== PC 14:0_16:0 ==

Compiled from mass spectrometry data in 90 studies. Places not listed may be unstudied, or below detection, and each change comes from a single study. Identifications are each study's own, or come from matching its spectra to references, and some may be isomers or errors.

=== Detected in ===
• blood plasma (Homo sapiens) [14 studies]
• blood plasma (Mus musculus) [6 studies]
• MDA-MB-231 cells (Homo sapiens) [3 studies]
• heart (Mus musculus) [3 studies]
• blood serum (Mus musculus) [3 studies]
• A549 cells (Homo sapiens) [2 studies]
• PANC-1 cells (Homo sapiens) [2 studies]
• MIA PaCa-2 cells (Homo sapiens) [2 studies]
• Hep3B cells (Homo sapiens) [2 studies]
• ear skin (Mus musculus) [2 studies]
• skeletal muscle (Mus musculus) [2 studies]
• basal ganglia (Mus musculus) [2 studies]
• cerebellum (Mus musculus) [2 studies]
• cerebral cortex (Mus musculus) [2 studies]
• hippocampus (Mus musculus) [2 studies]
• hypothalamus (Mus musculus) [2 studies]
• medulla (Mus musculus) [2 studies]
• midbrain (Mus musculus) [2 studies]
• olfactory bulb (Mus musculus) [2 studies]
• pons (Mus musculus) [2 studies]
• thalamus (Mus musculus) [2 studies]
• liver (Mus musculus) [2 studies]
• colon contents (Mus musculus) [2 studies]
• cecal contents (Mus musculus) [2 studies]
• CD8+ T cells (Mus musculus) [2 studies]
• right ventricle (Ovis aries) [2 studies]
• right ventricle (Rattus norvegicus) [2 studies]
• skeletal muscle (Bos taurus) [1 study]
• MDCK cells (Canis lupus familiaris) [1 study]
• 1771 cells (Canis lupus familiaris) [1 study]
• 17CM98 cells (Canis lupus familiaris) [1 study]
• Abram cells (Canis lupus familiaris) [1 study]
• Angus cells (Canis lupus familiaris) [1 study]
• Bliley cells (Canis lupus familiaris) [1 study]
• C2 cells (Canis lupus familiaris) [1 study]
• CML10C2 cells (Canis lupus familiaris) [1 study]
• CML6M cells (Canis lupus familiaris) [1 study]
• CMT12 cells (Canis lupus familiaris) [1 study]
• CMT27 cells (Canis lupus familiaris) [1 study]
• CTAC cells (Canis lupus familiaris) [1 study]
• Cindy-HSA cells (Canis lupus familiaris) [1 study]
• D17 cells (Canis lupus familiaris) [1 study]
• DH82 cells (Canis lupus familiaris) [1 study]
• Den-HSA cells (Canis lupus familiaris) [1 study]
• Gracie cells (Canis lupus familiaris) [1 study]
• HMPOS cells (Canis lupus familiaris) [1 study]
• Jones cells (Canis lupus familiaris) [1 study]
• McKinley cells (Canis lupus familiaris) [1 study]
• Moresco cells (Canis lupus familiaris) [1 study]
• Nike cells (Canis lupus familiaris) [1 study]
• OS24 cells (Canis lupus familiaris) [1 study]
• OSA8 cells (Canis lupus familiaris) [1 study]
• PARKS cells (Canis lupus familiaris) [1 study]
• SB cells (Canis lupus familiaris) [1 study]
• STSA-1 cells (Canis lupus familiaris) [1 study]
• Tyler1 cells (Canis lupus familiaris) [1 study]
• Tyler2 cells (Canis lupus familiaris) [1 study]
• Yamane cells (Canis lupus familiaris) [1 study]
• HEK293 cells (Homo sapiens) [1 study]
• dried blood spots (Homo sapiens) [1 study]
• blood serum (Homo sapiens) [1 study]
• tongue (Homo sapiens) [1 study]
• subcutaneous adipose tissue (Homo sapiens) [1 study]
• visceral adipose tissue (Homo sapiens) [1 study]
• fallopian tube epithelial cells (Homo sapiens) [1 study]
• ovarian cancer cells (Homo sapiens) [1 study]
• A549 cells (Homo sapiens with Rickettsia parkeri) [1 study]
• HCT116 spheroids (Homo sapiens) [1 study]
• HT-29 spheroids (Homo sapiens) [1 study]
• cerebrospinal fluid (Homo sapiens) [1 study]
• aortic valve (Homo sapiens) [1 study]
• U2OS cells (Homo sapiens) [1 study]
• MCF-7 cells (Homo sapiens) [1 study]
• T-47D cells (Homo sapiens) [1 study]
• temporal cortex (Brodmann area 38) (Homo sapiens) [1 study]
• RCC4 cells (Homo sapiens) [1 study]
• dorsolateral prefrontal cortex (Homo sapiens) [1 study]
• HT-1080 cells (Homo sapiens) [1 study]
• adipocyte spheroids (Homo sapiens) [1 study]
• brain (Mesocricetus auratus) [1 study]
• C2C12 cells (Mus musculus) [1 study]
• adrenal gland (Mus musculus) [1 study]
• brain (Mus musculus) [1 study]
• brown adipose tissue (Mus musculus) [1 study]
• eye (Mus musculus) [1 study]
• kidney (Mus musculus) [1 study]
• small intestine (Mus musculus) [1 study]
• feces (Mus musculus) [1 study]
• white adipose tissue (Mus musculus) [1 study]
• skin (Mus musculus) [1 study]
• blood plasma (Mus musculus with Plasmodium chabaudi) [1 study]
• cecum (Mus musculus with Escherichia coli) [1 study]
• cecum (Mus musculus) [1 study]
• retina (Mus musculus) [1 study]
• spleen B cells (Mus musculus) [1 study]
• embryonic fibroblasts (Mus musculus) [1 study]
• cultured kidney cells (Mus musculus) [1 study]
• lung (Mus musculus) [1 study]
• lung (Mus musculus with Mycobacterium tuberculosis) [1 study]
• adipose tissue (Mus musculus) [1 study]
• colon mucosa (Mus musculus) [1 study]
• KPC cells (Mus musculus) [1 study]
• stomach contents (Mus musculus) [1 study]
• proximal small intestine contents (Mus musculus) [1 study]
• mid small intestine contents (Mus musculus) [1 study]
• distal small intestine contents (Mus musculus) [1 study]
• heart ventricle (Mus musculus) [1 study]
• bronchoalveolar lavage fluid (Mus musculus) [1 study]
• mPDAC1 cells (Mus musculus) [1 study]
• pancreatic cancer cells (Mus musculus) [1 study]
• gastrocnemius muscle (Mus musculus) [1 study]
• cerebrum (Mus musculus) [1 study]
• spinal cord (Mus musculus) [1 study]
• bone marrow-derived macrophages (Mus musculus) [1 study]
• cultured cells (Mycoplasma mycoides) [1 study]
• blood serum (Rattus norvegicus) [1 study]
• gastrocnemius muscle (Rattus norvegicus) [1 study]
• heart (Rattus norvegicus) [1 study]
• kidney (Rattus norvegicus) [1 study]
• lung (Rattus norvegicus) [1 study]
• liver (Rattus norvegicus) [1 study]
• brown adipose tissue (Rattus norvegicus) [1 study]
• blood plasma (Rattus norvegicus) [1 study]
• optic chiasm (Xenopus laevis) [1 study]
• optic tectum (Xenopus laevis) [1 study]
• feces (microbial community with Homo sapiens) [1 study]

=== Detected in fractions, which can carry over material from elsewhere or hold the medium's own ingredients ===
• skeletal muscle, mitochondria (Homo sapiens) [1 study]
• frontal cortex, extracellular vesicles (Homo sapiens) [1 study]
• endothelial cells, extracellular vesicles (Mus musculus) [1 study]
• NIH-3T3 cells, nucleus (Mus musculus) [1 study]
• NIH-3T3 cells, membranes (Mus musculus) [1 study]
• skeletal muscle, mitochondria (Mus musculus) [1 study]
• kidney cortex, mitochondria (Rattus norvegicus) [1 study]

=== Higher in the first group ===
• adipose tissue of wild-caught male Mozambique tilapia from Loskop Dam; pansteatitis vs healthy, in males: 4× (n=9)
• bone marrow-derived macrophages from mice; LPS plus IFNγ vs untreated: 2.1× (n=4)
• ventricles of 26-week-old male mice; dilated cardiomyopathy vs non-transgenic, both on standard chow: 1.7× (n=7)
• ventricles of 26-week-old male mice; alkylglycerol diet vs standard chow, in non-transgenic mice: 1.9× (n=7)
• lung of adult female BALB/c mice; 12 weeks after Mycobacterium tuberculosis infection vs uninfected: 2× (n=5)
• (peri)nuclear fraction of mouse NIH-3T3 fibroblasts; valinomycin (10 µM, 48 h) vs vehicle: 3.3× (n=3)
• non-nuclear membrane fraction of mouse NIH-3T3 fibroblasts; valinomycin (10 µM, 48 h) vs vehicle: 2.3× (n=3)
• tongue epithelial tissue of oral cancer patients; oral squamous cell carcinoma vs healthy contralateral tongue tissue: 2.2× (n=10)
• ventricles of approximately 20-week-old female FVB/N mice; dnPI3K transgene (homozygous) vs non-transgenic, females: 1.9× (n=11)
• ventricles of approximately 20-week-old male FVB/N mice; dnPI3K transgene (homozygous) vs non-transgenic, males: 1.8× (n=7)

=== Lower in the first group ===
• EDTA blood plasma of 10-month-old male db/db mice vs EDTA blood plasma of 10-month-old male db/m mice; db/db diabetic vs db/m control, both at night (ZT17): 3.9× (n=3)
• blood plasma of healthy omnivorous adult women; 4-day vegetarian diet vs habitual omnivorous diet: 1.8× (n=35)
• blood plasma of 26-week-old female mice; alkylglycerol diet vs standard chow, in dilated cardiomyopathy: 1.8× (n=7)
• blood plasma of 26-week-old female mice; alkylglycerol diet vs standard chow, in non-transgenic mice: 2× (n=11)
• blood plasma of 26-week-old male mice; alkylglycerol diet vs standard chow, in dilated cardiomyopathy: 1.6× (n=8)
• blood plasma of adult male FVB/NJ mice; streptozotocin-induced diabetes (16 weeks) vs non-diabetic vehicle: 1.9× (n=6)
• activated splenic CD8+ T cells from mice, cultured 24 h with anti-CD3, anti-CD28 and IL-2; Pgd knockout vs Pgd flox/flox control: 2× (n=3)
• ear skin of mice at 10 weeks of age; Spade vs wild type at 10 weeks: 1.6× (n=3)
• gastrocnemius muscle of aged (78-week-old) male mice; KPC tumor-bearing vs saline control, aged mice: 1.8× (n=5)
• gastrocnemius muscle of young (8-week-old) male mice; KPC tumor-bearing vs saline control, young mice: 1.8× (n=5)
• human HCT 116 colorectal cancer spheroids; cerulenin (IC50, 48 h) vs control: 2.7× (n=5)
• right ventricular free wall of adult male rats; SC144 vs vehicle, both in monocrotaline rats: 1.7× (n=10)
• human U2OS osteosarcoma cells expressing Dmr-PERK; dimerizer (24 h) vs untreated: 1.5× (n=3)

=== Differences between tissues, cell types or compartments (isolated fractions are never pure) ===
• brain regions of 92-week-old wild-type C57BL/6N mice; cerebellum vs cerebral cortex: 1.6× lower (n=16)